## Homo sapiens Fibronectin type III domain-containing protein 10 (FNDC10)

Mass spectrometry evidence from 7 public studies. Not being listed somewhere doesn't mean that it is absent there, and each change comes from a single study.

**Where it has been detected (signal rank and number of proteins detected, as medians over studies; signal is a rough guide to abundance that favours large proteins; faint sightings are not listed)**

LNCaP cells: rank 4000 of 8800 (1 study)
Ishikawa cells: rank 4100 of 6800 (1 study)
NCI-H660 cells: rank 5500 of 9500 (1 study)
Merkel cell carcinoma xenograft tumor (Homo sapiens with Mus musculus): rank 6100 of 11000 (1 study)

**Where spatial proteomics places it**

plasma membrane: iNeurons

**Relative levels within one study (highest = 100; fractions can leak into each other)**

HCC1937 cells 100, HCC2157 cells 99, SUM185PE cells 74, HCC1599 cells 64, down to MDA-MB-453 cells 50

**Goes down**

day 17 of differentiation vs day 0, in human induced pluripotent stem cells differentiated into keratinocytes in culture: 2.2× (n=5)
10 nM R1881 vs ethanol vehicle, in human LNCaP cells grown in charcoal-stripped serum medium: 2.2× (n=3)
compound T (48 h) vs DMSO, in human LNCaP cells: 3.1× (n=3)
compound T (48 h) vs DMSO, in human NCI-H660 cells: 1.8× (n=3)